**P0519E12.113 (29 kDa ribonucleoprotein A, chloroplast) in Oryza sativa**

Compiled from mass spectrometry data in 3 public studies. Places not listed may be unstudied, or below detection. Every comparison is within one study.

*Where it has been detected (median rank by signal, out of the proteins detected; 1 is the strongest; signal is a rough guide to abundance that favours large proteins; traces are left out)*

leaf; #1100 of 7700 (2 studies, 440 to 1800)
seedling; #2800 of 4200 (1 study)
seed; #3500 of 6000 (1 study)

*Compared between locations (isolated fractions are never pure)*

seed vs leaf, in Oryza sativa: 2.8× lower (n=3)